**Proteins in light chain extracts from the urine of people with multiple myeloma**

In multiple myeloma, a single malignant plasma cell clone overproduces one monoclonal immunoglobulin light chain, which passes into the urine as Bence Jones protein. Light chains were extracted from patients' urine and digested with trypsin as part of a workflow to determine their full amino acid sequences. Each patient's light chains are unique kappa or lambda sequences, and some samples contain more than one, so database matches to variable-region genes are only approximate.

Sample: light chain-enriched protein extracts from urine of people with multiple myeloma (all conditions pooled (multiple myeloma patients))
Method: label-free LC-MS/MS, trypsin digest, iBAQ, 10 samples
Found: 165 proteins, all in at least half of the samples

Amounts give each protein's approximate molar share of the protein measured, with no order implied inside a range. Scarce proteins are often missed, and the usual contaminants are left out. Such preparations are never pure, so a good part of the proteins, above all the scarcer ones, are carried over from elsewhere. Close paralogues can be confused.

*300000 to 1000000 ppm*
Immunoglobulin kappa constant (IGKC).

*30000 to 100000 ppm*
Protein AMBP (AMBP).

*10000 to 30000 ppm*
Albumin (ALB).

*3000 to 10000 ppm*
Beta-2-microglobulin (B2M); Immunoglobulin heavy constant gamma 1 (IGHG1); Immunoglobulin lambda constant 3 (IGLC3/IGLC2/IGLC6/…); Prostaglandin-H2 D-isomerase (PTGDS); Retinol-binding protein 4 (RBP4).

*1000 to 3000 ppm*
Zinc-alpha-2-glycoprotein (AZGP1); CD59 glycoprotein (CD59); Ganglioside GM2 activator (GM2A); Hemopexin (HPX); Immunoglobulin kappa variable 2D-28 (IGKV2D-28/IGKV2-28/IGKV2D-40/…); Immunoglobulin kappa variable 3-20 (IGKV3-20); Immunoglobulin lambda-like polypeptide 5 (IGLL5); Leucine-rich alpha-2-glycoprotein (LRG1); Uteroglobin (SCGB1A1); Protein shisa-5 (SHISA5); WAP four-disulfide core domain protein 2 (WFDC2).

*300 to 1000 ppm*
Alpha-2-HS-glycoprotein (AHSG); Apolipoprotein D (APOD); Monocyte differentiation antigen CD14 (CD14); Cystatin-M (CST6); Neutrophil defensin 3 (DEFA3/DEFA1); Gelsolin (GSN); Basement membrane-specific heparan sulfate proteoglycan core protein (HSPG2); Immunoglobulin kappa variable 1-33 (IGKV1-33/IGKV1D-33); Immunoglobulin kappa variable 3-11 (IGKV3-11/IGKV3D-11); Immunoglobulin kappa variable 3-15 (IGKV3-15/IGKV3D-15/IGKV3D-7); Immunoglobulin kappa variable 4-1 (IGKV4-1); Inter-alpha-trypsin inhibitor heavy chain H4 (ITIH4); Kininogen-1 (KNG1); Vesicular integral-membrane protein VIP36 (LMAN2); NPC intracellular cholesterol transporter 2 (NPC2); Alpha-1-acid glycoprotein 1 (ORM1/ORM2); Lithostathine-1-alpha (REG1A); Secreted and transmembrane protein 1 (SECTM1); Serotransferrin (TF).

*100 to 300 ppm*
Alpha-1B-glycoprotein (A1BG); Beta-2-glycoprotein 1 (APOH); Carbonic anhydrase 1 (CA1); Complement factor B (CFB); Cystatin-C (CST3); Cathepsin Z (CTSZ); Dermatopontin (DPT); EGF-containing fibulin-like extracellular matrix protein 1 (EFEMP1); Prothrombin (F2); Protein FAM3C (FAM3C); Fibrinogen alpha chain (FGA); Guanylin (GUCA2A); Immunoglobulin kappa variable 1D-39 (IGKV1D-39/IGKV1D-12/IGKV1-39/…); Immunoglobulin kappa variable 3D-20 (IGKV3D-20); Immunoglobulin lambda variable 1-47 (IGLV1-47).
Immunoglobulin lambda variable 2-11 (IGLV2-11); Alpha-1-acid glycoprotein 2 (ORM2); Alpha-1-antitrypsin (SERPINA1); Osteopontin (SPP1); Transthyretin (TTR); Uromodulin (UMOD).

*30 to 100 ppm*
Activin receptor type-1B (ACVR1B); Agrin (AGRN); Angiotensinogen (AGT); Apolipoprotein A-I (APOA1); Apolipoprotein M (APOM); Ecto-ADP-ribosyltransferase 3 (ART3); CD44 antigen (CD44); Cadherin-13 (CDH13); Cathepsin B (CTSB); Cathepsin D (CTSD); Endonuclease domain-containing 1 protein (ENDOD1); Fibulin-1 (FBLN1); Secreted frizzled-related protein 3 (FRZB); Vitamin D-binding protein (GC); Immunoglobulin heavy constant gamma 2 (IGHG2); Immunoglobulin heavy constant gamma 4 (IGHG4); Immunoglobulin kappa variable 1-5 (IGKV1-5); Immunoglobulin kappa variable 2-30 (IGKV2-30); Immunoglobulin lambda variable 1-40 (IGLV1-40); Immunoglobulin lambda variable 1-51 (IGLV1-51); Immunoglobulin lambda variable 2-18 (IGLV2-18).
Immunoglobulin lambda variable 3-19 (IGLV3-19); Leukocyte-associated immunoglobulin-like receptor 1 (LAIR1); Myocilin (MYOC); Phosphatidylethanolamine-binding protein 4 (PEBP4); Peptidase inhibitor 16 (PI16); Polymeric immunoglobulin receptor (PIGR); Glutaminyl-peptide cyclotransferase (QPCT); Protein S100-A6 (S100A6); Protein S100-A8 (S100A8); Protein S100-A9 (S100A9); Antithrombin-III (SERPINC1); Thioredoxin (TXN); Vascular cell adhesion protein 1 (VCAM1).

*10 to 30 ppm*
Ig-like domain-containing protein (A0A0G2JRQ6); Putative protein-lysine deacylase ABHD14B (ABHD14B); CCN family member 2 (CCN2); CD27 antigen (CD27); CMRF35-like molecule 9 (CD300LG); Complement factor H-related protein 2 (CFHR2); Tetranectin (CLEC3B); Clusterin (CLU); Cochlin (COCH); Collagen alpha-1(I) chain (COL1A1); Cystatin-B (CSTB); Pro-cathepsin H (CTSH); Ephrin-B1 (EFNB1); Fibulin-2 (FBLN2); N-acetylglucosamine-6-sulfatase (GNS); Progranulin (GRN); Haptoglobin (HP/HPR); Insulin-like growth factor-binding protein 6 (IGFBP6); Insulin-like growth factor-binding protein 7 (IGFBP7); Immunoglobulin heavy constant gamma 3 (IGHG3); Immunoglobulin heavy constant mu (IGHM); Probable non-functional immunoglobulin kappa variable 3-7 (IGKV3-7); Immunoglobulin lambda variable 3-25 (IGLV3-25/IGLV3-27/IGLV3-16); Immunoglobulin lambda variable 3-9 (IGLV3-9/IGLV3-21); Immunoglobulin superfamily member 8 (IGSF8); Prostate-specific antigen (KLK3); Latent-transforming growth factor beta-binding protein 1 (LTBP1); Latent-transforming growth factor beta-binding protein 2 (LTBP2).
Lumican (LUM); Mannan-binding lectin serine protease 2 (MASP2); Metallothionein-1M (MT1M/MT1X/MT1E/…); Procollagen C-endopeptidase enhancer 1 (PCOLCE); Peptidoglycan recognition protein 1 (PGLYRP1); Phosphoinositide-3-kinase-interacting protein 1 (PIK3IP1); Urokinase plasminogen activator surface receptor (PLAUR); Plasminogen (PLG); Proteoglycan 4 (PRG4); Major prion protein (PRNP); Endothelial protein C receptor (PROCR); Prosaposin (PSAP); Ribonuclease T2 (RNASET2); Tumor necrosis factor receptor superfamily member 14 (TNFRSF14); Twisted gastrulation protein homolog 1 (TWSG1); Thioredoxin domain-containing protein 5 (TXNDC5); Vitronectin (VTN).

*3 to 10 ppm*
Afamin (AFM); Angiopoietin-related protein 2 (ANGPTL2); Complement C3 (C3); Complement component C7 (C7); CCN family member 3 (CCN3); Cadherin-11 (CDH11); Collectin-12 (COLEC12); Macrophage colony-stimulating factor 1 (CSF1); Lysosomal protective protein (CTSA); Dipeptidyl peptidase 1 (CTSC); Dystroglycan 1 (DAG1); Deoxyribonuclease-2-alpha (DNASE2); Hepatitis A virus cellular receptor 2 (HAVCR2); Nectin-2 (NECTIN2).
Neuronal growth regulator 1 (NEGR1); Nidogen-1 (NID1); 2-iminobutanoate/2-iminopropanoate deaminase (RIDA); Plasma protease C1 inhibitor (SERPING1); Vitelline membrane outer layer protein 1 homolog (VMO1); V-set and immunoglobulin domain-containing protein 4 (VSIG4).

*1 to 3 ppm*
Desmocollin-2 (DSC2); Fibrillin-1 (FBN1); Fibrinogen gamma chain (FGG); Fibronectin (FN1); Lysosomal alpha-glucosidase (GAA); Hemicentin-1 (HMCN1); Serine protease inhibitor Kazal-type 5 (SPINK5).

Immunoglobulin kappa constant makes up most of the signal, as expected for light chain extracts dominated by kappa chains. The other leading proteins, such as protein AMBP, albumin, retinol-binding protein 4, prostaglandin-H2 D-isomerase and beta-2-microglobulin, are typical plasma and urinary proteins that co-purify with the light chains. Values are molar shares of the total protein signal, not absolute amounts. Because several patients' samples are combined, the variable-region assignments reflect a mixture of different monoclonal chains.